== PPIP5K2 Inositol hexakisphosphate and diphosphoinositol-pentakisphosphate kinase 2 in Homo sapiens (entries 1 to 261 of 522) ==

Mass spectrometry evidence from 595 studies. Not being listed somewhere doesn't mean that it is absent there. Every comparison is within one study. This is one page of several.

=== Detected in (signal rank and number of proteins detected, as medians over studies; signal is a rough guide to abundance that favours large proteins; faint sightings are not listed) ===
* iPSC-derived midbrain progenitor cells; rank 220 of 6700 (1 study)
* KBM-7 cells; rank 620 of 7500 (1 study)
* NALM-6 cells; rank 880 of 8100 (1 study)
* MEL202 R625G-DEG cells; rank 1000 of 7900 (1 study)
* RPMI-8226 cells; rank 990 of 6200 (2 studies, 420 to 1600)
* LM2 cells; rank 1100 of 7400 (1 study)
* ovarian clear cell carcinoma cells; rank 1100 of 6100 (1 study)
* HFFF2 cells; rank 1200 of 6700 (1 study)
* TEX cells; rank 1200 of 6800 (1 study)
* LP-1 cells; rank 1400 of 8100 (1 study)
* MRC-5 cells (Homo sapiens with Simian adenovirus Y25 with Severe acute respiratory syndrome coronavirus 2); rank 1300 of 5900 (1 study)
* MDA-MB-231-LM2 cells; rank 1300 of 5600 (1 study)
* ME-1 cells; rank 1300 of 5800 (1 study)
* SKM-1 cells; rank 1300 of 6000 (1 study)
* KCNR cells; rank 1600 of 8700 (1 study)
* induced neurons; rank 1500 of 6700 (4 studies, 1400 to 1900)
* OPM-2 cells; rank 1600 of 8100 (1 study)
* U1 cells (Homo sapiens with Human immunodeficiency virus 1); rank 1500 of 6400 (1 study)
* iPSC-derived microglia; rank 1500 of 6700 (2 studies, 960 to 2100)
* cancer cell lines; rank 1600 of 6900 (2 studies, 1400 to 1700)
* Kasumi-1 cells; rank 1300 of 4500 (3 studies, 1200 to 2100)
* OCI-Ly1 cells; rank 1800 of 7900 (1 study)
* 1BR3-hTERT cells; rank 1800 of 7400 (1 study)
* NLF cells; rank 1200 of 3600 (1 study)
* 92-1 cells; rank 1100 of 2900 (1 study)
* Ishikawa cells; rank 1700 of 6800 (1 study)
* BT-549 cells; rank 1800 of 7200 (2 studies, 1600 to 2000)
* UT-7 cells; rank 1600 of 5900 (1 study)
* A673 cells; rank 1700 of 5900 (2 studies, 910 to 2400)
* vertebra bone marrow; rank 1600 of 5400 (1 study)
* A-498 cells; rank 1900 of 7400 (1 study)
* mammary epithelial and breast cancer cell lines; rank 1400 of 4300 (1 study)
* iPSC-derived neuronal cells; rank 1900 of 7600 (1 study)
* iPSC-derived macrophages; rank 1600 of 5300 (3 studies, 1500 to 2200)
* A549-hACE2 cells; rank 1800 of 6700 (1 study)
* JJN-3 cells; rank 2100 of 8400 (1 study)
* CD34+ hematopoietic stem/progenitor cells; rank 1900 of 7000 (1 study)
* A549-hACE2 cells (Homo sapiens with Severe acute respiratory syndrome coronavirus 2); rank 1800 of 6700 (1 study)
* PLB-985 cells; rank 1700 of 5900 (1 study)
* prefrontal cortex; rank 2100 of 8500 (1 study)
* SIG-M5 cells; rank 1700 of 5800 (1 study)
* CD8+ CAR-T cells; rank 1800 of 6400 (1 study)
* SK-MEL-28 cells; rank 2400 of 11000 (1 study)
* NCI-H929 cells; rank 2200 of 8500 (1 study)
* blood neutrophils; rank 1500 of 3900 (8 studies, middle half 1400 to 1700)
* neutrophils; rank 1300 of 3100 (4 studies, 810 to 2100)
* MNT-1 cells; rank 1800 of 5800 (2 studies, 1600 to 1900)
* EOL-1 cells; rank 1800 of 5900 (1 study)
* midbrain organoids; rank 1900 of 6300 (1 study)
* RC-K8 cells; rank 2100 of 7800 (1 study)
* MAST109 cells; rank 2200 of 8700 (1 study)
* H460 cells; rank 1900 of 6500 (1 study)
* HFFF2 cells (Homo sapiens with Human betaherpesvirus 5); rank 2000 of 6800 (1 study)
* NB1 cells; rank 2200 of 8300 (2 studies, 1500 to 2900)
* A549 cells (Homo sapiens with Simian adenovirus Y25 with Severe acute respiratory syndrome coronavirus 2); rank 2000 of 6400 (1 study)
* MRC-5 cells; rank 1700 of 4700 (2 studies, 1400 to 2000)
* Mast97 cells; rank 2300 of 8700 (1 study)
* kidney tubular epithelial cells; rank 2400 of 9200 (1 study)
* pelvis bone marrow; rank 1800 of 5500 (1 study)
* iPSC-derived dopaminergic neurons; rank 2300 of 8800 (1 study)
* cardiac organoids; rank 2000 of 6600 (1 study)
* D283 Med cells; rank 2500 of 9600 (1 study)
* fibroblasts (Homo sapiens with Murine respirovirus); rank 2200 of 7300 (1 study)
* K562 cells; rank 2000 of 6100 (21 studies, middle half 1500 to 2300)
* cancer-associated fibroblasts; rank 2100 of 6700 (2 studies, 1400 to 2800)
* trophectoderm-like cells; rank 2400 of 8600 (1 study)
* SCC13 cells; rank 1700 of 4400 (1 study)
* pleura; rank 2000 of 5500 (1 study)
* LS180 cells; rank 2800 of 11000 (1 study)
* AML cells; rank 2000 of 5800 (4 studies, 1300 to 2900)
* HL-60 cells; rank 2000 of 5500 (2 studies, 1700 to 2300)
* Hs 578T cells; rank 2000 of 5500 (1 study)
* iPSC-derived neural cells; rank 2500 of 8300 (1 study)
* coronary artery smooth muscle cells; rank 1700 of 4000 (1 study)
* MFM223 and MDA-MB-231 cells; rank 2300 of 6900 (1 study)
* HFFF-TERT fibroblasts (Homo sapiens with Vaccinia virus); rank 2300 of 6900 (2 studies, 2200 to 2400)
* HLE-B3 cells; rank 1900 of 4600 (1 study)
* platelets; rank 1600 of 3500 (2 studies, 1600 to 1700)
* HFFF-TERT fibroblasts; rank 2300 of 6900 (2 studies, 2200 to 2400)
* HFFF-TERT fibroblasts (Homo sapiens with human cytomegalovirus); rank 2100 of 5800 (1 study)
* U937 cells; rank 2000 of 5400 (6 studies, 1200 to 2300)
* PL-21 cells; rank 2100 of 5700 (1 study)
* bone marrow mesenchymal stem cells; rank 2100 of 5500 (2 studies, 1500 to 2700)
* sputum; rank 1400 of 2600 (1 study)
* OCI-AML5 cells; rank 2200 of 5900 (1 study)
* ML-2 cells; rank 2200 of 5800 (1 study)
* 1321N1 cells; rank 2900 of 11000 (1 study)
* iPSC-derived cortical neurons; rank 2100 of 5500 (2 studies, 660 to 3500)
* SET-2 cells; rank 2200 of 5900 (1 study)
* SEM cells; rank 2600 of 8100 (1 study)
* white matter; rank 2400 of 6900 (1 study)
* OCI-AML2 cells; rank 2100 of 5200 (2 studies, 1900 to 2200)
* LS174T cells; rank 2200 of 6000 (1 study)
* THP-1 cells; rank 2200 of 6000 (11 studies, middle half 1900 to 2600)
* MM6 cells; rank 2200 of 5900 (1 study)
* SK-BR-3 cells; rank 2200 of 5700 (2 studies, 1400 to 2900)
* UPMD2 cells; rank 1600 of 3200 (1 study)
* THP-1 cells (Homo sapiens with Semliki Forest virus); rank 2000 of 4900 (1 study)
* MOLM-13 cells; rank 2500 of 7600 (2 studies, 2100 to 3000)
* KM12L4a cells; rank 2200 of 5600 (1 study)
* HEL92.1.7 cells; rank 2200 of 5800 (1 study)
* Mono-Mac-6 cells; rank 2300 of 6000 (1 study)
* skin fibroblasts; rank 2000 of 4400 (5 studies, 1500 to 4300)
* KG-1 cells; rank 2300 of 6000 (1 study)
* blood platelets; rank 1900 of 4100 (1 study)
* WM239A cells; rank 2500 of 7200 (1 study)
* foreskin fibroblasts; rank 2500 of 7200 (1 study)
* PC-3 cells; rank 2400 of 6400 (7 studies, 2000 to 2900)
* iPSC-derived neurons; rank 2500 of 6800 (4 studies, 2000 to 2900)
* T2 cells; rank 2100 of 4700 (1 study)
* T-ALL cells; rank 2600 of 7500 (1 study)
* Ramos cells; rank 2500 of 6600 (3 studies, 2400 to 3200)
* pelvis; rank 2200 of 5400 (1 study)
* embryoid bodies; rank 2600 of 7200 (1 study)
* SK-MEL-239 cells; rank 2100 of 4700 (1 study)
* luminal progenitor cells; rank 2300 of 5800 (1 study)
* A549-ACE2 cells; rank 2400 of 6300 (1 study)
* SH-SY5Y cells; rank 2700 of 8000 (10 studies, middle half 2500 to 3300)
* MOLT-4 cells; rank 2300 of 5600 (2 studies, 1700 to 2900)
* organotypic epidermis; rank 2500 of 6700 (1 study)
* lentoid bodies; rank 2900 of 8700 (1 study)
* cerebral organoids; rank 2600 of 7200 (4 studies, 2300 to 2800)
* T47D cells; rank 2400 of 5900 (3 studies, 1300 to 3900)
* cultured cancer cells; rank 2900 of 8300 (1 study)
* HCCLM3 cells; rank 2400 of 5800 (1 study)
* melanoma; rank 2700 of 7400 (2 studies, 2300 to 3100)
* Caco-2 cells; rank 2300 of 5200 (3 studies, 1900 to 4400)
* JeKo-1 cells; rank 2300 of 5500 (1 study)
* Merkel cell carcinoma xenograft tumor (Homo sapiens with Mus musculus); rank 3200 of 11000 (1 study)
* naive pluripotent stem cells; rank 2100 of 4300 (1 study)
* lymphoma cell lines; rank 3000 of 9100 (1 study)
* dermal microvascular endothelial cells; rank 2600 of 6700 (2 studies, 1900 to 3300)
* THP-1 macrophages (Homo sapiens with Vaccinia virus); rank 2700 of 7200 (1 study)
* NCI-H1568 cells; rank 2700 of 7200 (1 study)
* mesangial cells; rank 2600 of 6800 (1 study)
* monocyte-derived macrophages; rank 2200 of 4600 (4 studies, 1100 to 2600)
* colon goblet cells; rank 2600 of 6800 (1 study)
* COR-L24 cells; rank 3000 of 8500 (1 study)
* blood; rank 1900 of 3400 (1 study)
* SW1463 cells; rank 3000 of 8600 (1 study)
* Huh7 cells (Homo sapiens with MERS coronavirus); rank 2700 of 6900 (1 study)
* prostate cancer organoids; rank 2700 of 7100 (1 study)
* GP2d cells; rank 2500 of 6200 (1 study)
* AML blasts; rank 2500 of 5800 (2 studies, 1900 to 3100)
* TT cells; rank 2900 of 8100 (1 study)
* Ewing sarcoma cells; rank 2800 of 7300 (1 study)
* vertebra; rank 2500 of 5700 (1 study)
* skull bone marrow; rank 2200 of 4300 (1 study)
* SNU-C5 cells (Homo sapiens with Escherichia coli); rank 3100 of 9100 (1 study)
* KG-1a cells; rank 2500 of 6000 (1 study)
* H1299 cells; rank 2900 of 7500 (2 studies, 2800 to 2900)
* leukemic stem/progenitor cells; rank 2900 of 7800 (1 study)
* pancreas; rank 2200 of 4500 (3 studies, 1300 to 4300)
* MV4-11 cells; rank 2700 of 6700 (5 studies, 2000 to 3200)
* Huh7 cells (Homo sapiens with SARS coronavirus); rank 2700 of 6500 (1 study)
* glioblastoma cells; rank 3100 of 8700 (2 studies, 2700 to 3500)
* HMy2.C1R cells; rank 2900 of 7700 (1 study)
* intermediate monocytes; rank 2100 of 4100 (1 study)
* TIG-3 cells; rank 2700 of 6700 (1 study)
* neural stem cells; rank 3100 of 8400 (2 studies, 2600 to 3600)
* SNU-C5 cells; rank 3000 of 8000 (1 study)
* Panc 10.05 cells; rank 2500 of 5500 (1 study)
* RS4;11 cells; rank 2600 of 5800 (1 study)
* tumor; rank 2700 of 6200 (1 study)
* peripheral blood mononuclear cells; rank 2700 of 6100 (4 studies, 2100 to 3500)
* iPSC-derived retinal pigment epithelium; rank 3000 of 7600 (1 study)
* SNU-423 cells; rank 2800 of 6600 (1 study)
* HFFF-TERT fibroblasts (Homo sapiens with Human betaherpesvirus 5); rank 2900 of 7000 (2 studies, 2400 to 3400)
* MDA-MB-231 cells; rank 2800 of 6400 (15 studies, middle half 2200 to 3300)
* iPSC-derived astrocytes (Homo sapiens with JC polyomavirus); rank 3000 of 7600 (1 study)
* mesenchymal stem cells; rank 2900 of 6900 (2 studies, 2100 to 3700)
* skull; rank 2500 of 5100 (1 study)
* glioma stem cells; rank 3200 of 8500 (2 studies, 3100 to 3400)
* OCI-AML3 cells; rank 2500 of 5200 (2 studies, 2500 to 2600)
* HaCaT cells (Homo sapiens with Human alphaherpesvirus 1); rank 2900 of 6600 (1 study)
* mobilized peripheral blood CD34+ cells; rank 3200 of 8300 (1 study)
* GAMG cells; rank 3000 of 7000 (2 studies, 2900 to 3000)
* iPSC-derived cardiac cells; rank 2900 of 6800 (1 study)
* Huh1 cells; rank 2700 of 5900 (2 studies, 1900 to 3600)
* liver sinusoidal endothelial cells; rank 3000 of 6800 (1 study)
* SNU-387 cells; rank 2900 of 6300 (2 studies, 2000 to 3700)
* VCaP cells; rank 3000 of 7100 (1 study)
* monocyte-derived mature dendritic cells (Homo sapiens with Human alphaherpesvirus 2); rank 2300 of 3900 (1 study)
* renal proximal tubular epithelial cells; rank 3200 of 7500 (1 study)
* K029A cells; rank 3000 of 6600 (1 study)
* osteoblasts; rank 3100 of 7100 (1 study)
* monocytes; rank 2300 of 3900 (1 study)
* cultured breast cell line; rank 3000 of 6900 (1 study)
* Huh7 cells; rank 3300 of 8200 (5 studies, 2500 to 3700)
* MEG-01 cells; rank 3100 of 7300 (2 studies, 2900 to 3300)
* Jurkat cells; rank 3000 of 6800 (11 studies, middle half 2500 to 3700)
* SW620 cells; rank 3000 of 6800 (3 studies, 2700 to 4200)
* renal proximal tubular epithelial cells (Homo sapiens with BK polyomavirus); rank 3200 of 7500 (1 study)
* cortical organoids; rank 2700 of 5500 (2 studies, 2300 to 3100)
* SK-N-BE(2) cells; rank 3000 of 6600 (2 studies, 2700 to 3200)
* LS1034 cells; rank 3300 of 7900 (1 study)
* AsPC-1 cells; rank 2700 of 5300 (2 studies, 2600 to 2800)
* low-density neutrophils; rank 2100 of 3200 (1 study)
* MIA PaCa-2 cells; rank 3000 of 6500 (6 studies, 1900 to 4600)
* prostate cancer cells; rank 3700 of 9600 (1 study)
* PSN1 cells; rank 3500 of 8900 (1 study)
* Hep3B2.1-7 cells; rank 3000 of 6600 (1 study)
* embryonic stem cells; rank 3400 of 8100 (4 studies, 2500 to 4600)
* NB4 cells; rank 2900 of 6000 (1 study)
* MUTZ-3 cells; rank 2400 of 4200 (1 study)
* A2780 cells; rank 3200 of 7300 (3 studies, 3200 to 3300)
* T cells; rank 2700 of 5100 (3 studies, 2700 to 3000)
* hepatic progenitor cells; rank 2200 of 3400 (1 study)
* iPSC-derived myoblasts; rank 2900 of 5700 (1 study)
* 451Lu cells; rank 2400 of 4000 (1 study)
* A549-ACE2 cells (Homo sapiens with Severe acute respiratory syndrome coronavirus 2); rank 2800 of 5500 (2 studies, 2400 to 3300)
* Huh7 cells (Homo sapiens with Severe acute respiratory syndrome coronavirus 2); rank 3300 of 7600 (1 study)
* SCC61 cells; rank 2200 of 3300 (1 study)
* HT-1080 cells; rank 3500 of 8200 (1 study)
* hematopoietic stem cells; rank 2300 of 3500 (1 study)
* HCT116 cells; rank 3100 of 6700 (17 studies, middle half 2800 to 3900)
* osteosarcoma cells; rank 3200 of 7100 (1 study)
* BT-20 cells; rank 3500 of 8100 (1 study)
* LX-2 cells; rank 3300 of 7300 (2 studies, 2000 to 4500)
* MCF-7 cells; rank 3300 of 7300 (12 studies, middle half 2900 to 4000)
* articular chondrocytes; rank 3300 of 7200 (1 study)
* acute myeloid leukemia cells; rank 2500 of 4300 (1 study)
* HT-29 cells; rank 3500 of 8300 (4 studies, 2200 to 4000)
* iPSC-derived midbrain dopaminergic neurons; rank 3200 of 6800 (2 studies, 2600 to 3700)
* dermal fibroblasts; rank 2900 of 5800 (7 studies, 1600 to 4100)
* SD-1 cells; rank 2900 of 5700 (1 study)
* medulloblastoma; rank 3400 of 7700 (2 studies, 3200 to 3600)
* synovial fibroblasts; rank 3000 of 6000 (1 study)
* colon; rank 2600 of 4400 (3 studies, 1500 to 2700)
* bone marrow mesenchymal stromal cells; rank 3000 of 5800 (1 study)
* imBMEP-A cells; rank 2300 of 3500 (1 study)
* macrophages; rank 2400 of 3900 (1 study)
* HEK293A cells; rank 2600 of 4400 (1 study)
* induced pluripotent stem cells; rank 3500 of 7800 (12 studies, middle half 2700 to 4200)
* umbilical vein endothelial cells; rank 2600 of 4400 (2 studies, 1700 to 3500)
* placenta barrier model; rank 3300 of 7000 (1 study)
* A549 cells (Homo sapiens with Influenza A virus); rank 3600 of 8600 (3 studies, 2500 to 4700)
* RKO cells; rank 3300 of 7000 (5 studies, 2100 to 4400)
* medulloblastoma tumor; rank 3600 of 8300 (1 study)
* GSC456 glioblastoma stem cells; rank 3300 of 7000 (1 study)
* SiHa cells (Homo sapiens with Human papillomavirus type 16); rank 2500 of 3900 (1 study)
* BJ-5ta cells; rank 3200 of 6400 (1 study)
* MM.1S cells; rank 3000 of 5900 (7 studies, 1200 to 3100)
* synovial membrane; rank 3300 of 7000 (1 study)
* hepatocytes; rank 2900 of 5100 (1 study)
* lung; rank 3900 of 9800 (2 studies, 3700 to 4200)
* bone marrow plasma cells; rank 2500 of 3900 (1 study)
* kidney organoids; rank 2400 of 3500 (1 study)
* 22Rv1 cells; rank 2900 of 5100 (6 studies, 1900 to 3100)
* fibroblasts; rank 3400 of 7000 (2 studies, 2100 to 4600)
* HUVEC-CS cells; rank 3100 of 5900 (1 study)
* giant cell tumor of bone cells; rank 3400 of 7000 (1 study)
* monocyte-derived mature dendritic cells; rank 2500 of 3900 (1 study)
* PANC-1 cells; rank 3400 of 7200 (4 studies, 2200 to 4300)
* 293T cells; rank 3500 of 7600 (1 study)
* H441 cells; rank 3600 of 7700 (2 studies, 3200 to 4000)
* SW480 cells; rank 3500 of 7400 (6 studies, 2600 to 4500)
* pericytes; rank 3300 of 6500 (1 study)
* HEK293T cells; rank 3400 of 7100 (19 studies, middle half 2900 to 4100)
* LPS141 cells; rank 3300 of 6600 (1 study)
* A549 cells; rank 3500 of 7300 (18 studies, middle half 3000 to 3900)